PS 18:1_18:1

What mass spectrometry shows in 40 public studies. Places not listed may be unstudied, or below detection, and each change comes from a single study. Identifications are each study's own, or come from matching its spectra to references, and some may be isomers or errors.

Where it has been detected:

• liver (Mus musculus)	3 studies
• HEK293 cells (Homo sapiens)	2 studies
• MIA PaCa-2 cells (Homo sapiens)	2 studies
• iPSC-derived microglia (Homo sapiens)	2 studies
• brain (Mus musculus)	2 studies
• basal ganglia (Mus musculus)	2 studies
• cerebellum (Mus musculus)	2 studies
• cerebral cortex (Mus musculus)	2 studies
• hippocampus (Mus musculus)	2 studies
• hypothalamus (Mus musculus)	2 studies
• medulla (Mus musculus)	2 studies
• midbrain (Mus musculus)	2 studies
• olfactory bulb (Mus musculus)	2 studies
• pons (Mus musculus)	2 studies
• thalamus (Mus musculus)	2 studies
• right ventricle (Ovis aries)	2 studies
• 1771 cells (Canis lupus familiaris)	1 study
• 17CM98 cells (Canis lupus familiaris)	1 study
• Abram cells (Canis lupus familiaris)	1 study
• Angus cells (Canis lupus familiaris)	1 study
• Bliley cells (Canis lupus familiaris)	1 study
• C2 cells (Canis lupus familiaris)	1 study
• CML10C2 cells (Canis lupus familiaris)	1 study
• CML6M cells (Canis lupus familiaris)	1 study
• CMT12 cells (Canis lupus familiaris)	1 study
• CMT27 cells (Canis lupus familiaris)	1 study
• CTAC cells (Canis lupus familiaris)	1 study
• Cindy-HSA cells (Canis lupus familiaris)	1 study
• D17 cells (Canis lupus familiaris)	1 study
• DH82 cells (Canis lupus familiaris)	1 study
• Den-HSA cells (Canis lupus familiaris)	1 study
• Gracie cells (Canis lupus familiaris)	1 study
• HMPOS cells (Canis lupus familiaris)	1 study
• Jones cells (Canis lupus familiaris)	1 study
• Kinsey cells (Canis lupus familiaris)	1 study
• McKinley cells (Canis lupus familiaris)	1 study
• Moresco cells (Canis lupus familiaris)	1 study
• Nike cells (Canis lupus familiaris)	1 study
• OS24 cells (Canis lupus familiaris)	1 study
• OSA8 cells (Canis lupus familiaris)	1 study
• PARKS cells (Canis lupus familiaris)	1 study
• SB cells (Canis lupus familiaris)	1 study
• STSA-1 cells (Canis lupus familiaris)	1 study
• Tyler1 cells (Canis lupus familiaris)	1 study
• Tyler2 cells (Canis lupus familiaris)	1 study
• Yamane cells (Canis lupus familiaris)	1 study
• K562 cells (Homo sapiens)	1 study
• tongue (Homo sapiens)	1 study
• dedifferentiated liposarcoma cells (Homo sapiens)	1 study
• subcutaneous adipose tissue (Homo sapiens)	1 study
• blood plasma (Homo sapiens)	1 study
• MDA-MB-231 cells (Homo sapiens)	1 study
• A375 cells (Homo sapiens)	1 study
• A549 cells (Homo sapiens)	1 study
• A549 cells (Homo sapiens with Rickettsia parkeri)	1 study
• HCT116 spheroids (Homo sapiens)	1 study
• HT-29 spheroids (Homo sapiens)	1 study
• U2OS cells (Homo sapiens)	1 study
• subcutaneous adipocytes (Homo sapiens)	1 study
• PANC-1 cells (Homo sapiens)	1 study
• HAP1 cells (Homo sapiens)	1 study
• Hep3B cells (Homo sapiens)	1 study
• RCC4 cells (Homo sapiens)	1 study
• dorsolateral prefrontal cortex (Homo sapiens)	1 study
• microglia (Homo sapiens)	1 study
• white adipose tissue (Homo sapiens)	1 study
• brain (Mesocricetus auratus)	1 study
• C2C12 cells (Mus musculus)	1 study
• eye (Mus musculus)	1 study
• testis (Mus musculus)	1 study
• cultured kidney cells (Mus musculus)	1 study
• lung (Mus musculus)	1 study
• lung (Mus musculus with Mycobacterium tuberculosis)	1 study
• white adipose tissue (Mus musculus)	1 study
• liver tumor (Mus musculus)	1 study
• gastrocnemius muscle (Mus musculus)	1 study
• microglia (Mus musculus)	1 study
• bone marrow-derived macrophages (Mus musculus)	1 study
• cortex (Mus musculus)	1 study
• white adipose tissue (Myotis lucifugus)	1 study
• heart (Rattus norvegicus)	1 study
• kidney (Rattus norvegicus)	1 study

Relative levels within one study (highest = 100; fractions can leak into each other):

• Mus musculus: medulla 100, cerebellum 96, pons 96, hypothalamus 82, down to hippocampus 33

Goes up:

• bone marrow-derived macrophages from mice | LPS plus IFNγ vs untreated | 2.3-fold (n=4)
• cerebellum of male and female C57BL/6NCrl mice | 16 weeks vs 3 weeks old | 1.5-fold (n=16)
• liver tumors of male Alb-Cre mice aged 18 months vs livers of male Alb-Cre mice aged 18 months | SART1 knockout liver tumors vs wild type liver, at 18 months | 2.7-fold (n=3)
• lung of adult female BALB/c mice | 12 weeks after Mycobacterium tuberculosis infection vs uninfected | 1.9-fold (n=5)
• testis of 8-10 week old male C57BL/6J mice | Fads2 knockout vs wild type | 6.8-fold (n=3)

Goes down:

• human iPSC-derived microglia-like cells (iMG) | GBA1 knockout vs wild type | 2.4-fold (n=3)
• human iPSC-derived microglia-like cells (iMG) | GBA1 E326K variant vs wild type | 2.5-fold (n=3)
• subcutaneous white adipose tissue pools from humans | obese vs lean, subcutaneous depot | 2.7-fold (n=3)

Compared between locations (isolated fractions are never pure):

• Mus musculus | cerebellum vs cerebral cortex, both 16 weeks old | 2.9-fold higher (n=16)
• brain regions of 92-week-old wild-type C57BL/6N mice | cerebellum vs cerebral cortex | 1.5-fold higher (n=16)